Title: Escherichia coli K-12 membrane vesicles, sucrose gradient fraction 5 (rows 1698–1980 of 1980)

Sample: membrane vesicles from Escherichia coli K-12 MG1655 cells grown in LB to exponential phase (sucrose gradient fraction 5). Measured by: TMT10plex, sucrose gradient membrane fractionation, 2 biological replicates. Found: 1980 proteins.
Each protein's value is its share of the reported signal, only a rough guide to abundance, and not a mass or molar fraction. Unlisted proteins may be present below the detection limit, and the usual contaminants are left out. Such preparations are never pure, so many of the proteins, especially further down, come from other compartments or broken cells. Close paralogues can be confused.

gene	abundance (ppm)	found in
ilvI	35	2/2
recG	35	2/2
gabT	35	1/2
ytfP	35	2/2
rseA	34	2/2
lexA	34	2/2
xylH	34	2/2
ydcF	34	2/2
truB	34	2/2
tus	34	1/2
yehX	34	2/2
nanY	34	1/2
araC	34	2/2
rsmB	34	2/2
epmB	33	2/2
rarD	33	2/2
abpB	33	1/2
yeeN	33	2/2
fucK	33	2/2
kdpE	33	2/2
psuT	33	2/2
ydjF	32	2/2
yihX	32	1/2
acs	32	2/2
phnO	32	2/2
dusB	32	2/2
aphA	32	1/2
ydeM	32	1/2
tilS	32	2/2
truA	32	2/2
gstA	32	2/2
fadM	32	2/2
cspA	32	1/2
tesB	31	2/2
dcuR	31	2/2
yagE	31	2/2
aroC	31	2/2
yeiP	31	1/2
yagF	31	2/2
yhhA	31	1/2
garL	31	1/2
yghU	31	1/2
gluQ	31	2/2
yfgH	30	2/2
bdcR	30	1/2
kefG	30	2/2
trmB	30	2/2
hslR	30	2/2
greA	30	1/2
dgcT	30	2/2
creB	29	2/2
fepB	29	1/2
mtlD	29	1/2
pdxA	29	2/2
cysW	29	1/2
rimM	29	1/2
gdhA	29	2/2
usg	29	1/2
araE	28	2/2
yhbE	28	2/2
aegA	28	2/2
lgoR	28	2/2
lacZ	28	2/2
ghrA	28	2/2
fabD	28	1/2
nfuA	28	2/2
rlmB	28	2/2
frmB	27	2/2
tdcF	27	2/2
trxB	27	2/2
yigL	27	2/2
ybjN	27	1/2
uxuA	27	1/2
gutQ	27	2/2
eptA	27	2/2
thiP	27	1/2
clpP	27	2/2
ptsA	27	2/2
rimK	27	2/2
cysU	27	2/2
smrA	26	2/2
cysQ	26	2/2
yigB	26	2/2
hcp	26	2/2
nikD	26	2/2
fadA	26	1/2
dapA	26	2/2
ilvY	26	2/2
qorA	26	2/2
hmp	26	1/2
fklB	25	1/2
tehA	25	2/2
argA	25	2/2
gabD	25	2/2
melB	25	1/2
malI	25	2/2
puuP	25	2/2
dsdC	25	2/2
rpoH	25	2/2
mdoD	25	2/2
pepT	25	2/2
ygiW	25	1/2
sbcD	24	2/2
nudL	24	1/2
relE	24	2/2
dcm	24	2/2
yffS	24	2/2
intF	24	1/2
mtfA	24	1/2
ybaE	24	2/2
ridA	24	1/2
narP	24	2/2
nudC	24	2/2
yohF	24	2/2
ybeL	24	1/2
glcC	23	1/2
ubiH	23	2/2
ruvA	23	2/2
menC	23	2/2
ycfH	23	1/2
ispU	23	1/2
setB	23	1/2
gshB	23	2/2
pgaA	23	2/2
yafJ	23	2/2
osmC	23	1/2
ilvN	23	1/2
yieP	23	1/2
katE	23	2/2
yjiR	23	2/2
greB	23	2/2
kefF	23	1/2
yaaA	22	1/2
purR	22	2/2
yceM	22	2/2
ushA	22	2/2
argI	22	2/2
hemB	22	1/2
diaA	22	2/2
acrE	22	2/2
thiM	22	1/2
tsaE	21	2/2
ghrB	21	1/2
cohE	21	2/2
asd	21	1/2
tsuA	21	2/2
smrB	21	2/2
rfaH	21	2/2
ais	20	1/2
rpiR	20	2/2
yiiG	20	2/2
gstB	20	2/2
decR	20	2/2
yoaA	20	1/2
apaG	20	2/2
iclR	20	2/2
ynjI	20	1/2
xylR	20	2/2
yeaD	20	2/2
astC	20	1/2
gmk	20	2/2
ybiB	20	2/2
mdtL	19	1/2
ygfA	19	2/2
xthA	19	1/2
ydhV	19	2/2
gatB	19	1/2
nimT	19	2/2
mobA	19	2/2
ulaR	19	1/2
nrfD	19	2/2
pxpC	19	2/2
metF	19	2/2
prkB	18	2/2
cpdB	18	1/2
hipA	18	2/2
azoR	18	2/2
mmuP	18	2/2
yehS	18	1/2
ycgB	18	2/2
xerD	18	1/2
yqeC	18	1/2
nnr	17	2/2
idnO	17	2/2
fimD	17	2/2
gpsA	17	2/2
modE	17	2/2
pfkB	17	1/2
trpA	17	1/2
yciT	17	2/2
cnoX	17	1/2
galS	16	1/2
hisF	16	1/2
mdtG	16	1/2
glaH	16	2/2
rnhA	16	2/2
srlR	16	2/2
nfsB	16	2/2
pitB	15	1/2
bglH	15	1/2
ypfH	15	1/2
trg	15	1/2
lspA	15	2/2
glcB	15	2/2
hisH	15	1/2
trpC	15	1/2
ribC	15	2/2
pgaB	15	1/2
argE	15	1/2
anmK	15	1/2
ycaR	15	1/2
yecR	14	2/2
yfiL	14	1/2
ppiA	14	1/2
nudB	14	2/2
mak	14	1/2
insG	14	2/2
dosC	14	2/2
yegS	14	2/2
folX	14	1/2
deoR	14	2/2
yhhS	14	2/2
msrA	13	1/2
bglA	13	2/2
rclB	13	1/2
glnE	13	1/2
yafP	13	1/2
pdeL	13	1/2
rlmA	13	1/2
dmlA	13	2/2
kdsD	12	1/2
nudK	12	1/2
qseB	12	1/2
dacD	12	1/2
hybE	12	1/2
metR	12	2/2
talA	12	2/2
ycbX	12	2/2
nhaR	11	2/2
ftnB	11	2/2
mazG	11	2/2
ulaD	11	1/2
fldA	11	1/2
mutY	10	2/2
cho	10	2/2
ypeA	10	1/2
rimL	10	2/2
rdsA	10	2/2
exoX	10	1/2
fimC	9.9	1/2
motB	9.9	1/2
gloC	9.9	1/2
hha	9.9	2/2
yjeJ	9.9	1/2
galR	9.8	1/2
selU	9.7	2/2
ilvD	9.5	1/2
gppA	9.5	1/2
dhaR	9.4	1/2
edd	9.1	1/2
sufD	9.1	2/2
dgt	9	2/2
bioH	8.7	1/2
pgrR	8.5	1/2
tdk	8.4	2/2
yibT	8.3	2/2
scpB	8.2	1/2
cheA	8.1	1/2
pepP	7.4	1/2
fhlA	7.2	1/2
puuA	7.1	1/2
yeiQ	7	2/2
casC	6.8	1/2
chiP	6.7	2/2
ogt	5.6	2/2
yfiC	5.2	1/2
purF	5.2	1/2
fdhF	4.9	1/2
yjjW	4.1	1/2
ybaB	4	1/2
yecM	3.9	1/2
dusC	2.9	1/2
recB	1.9	1/2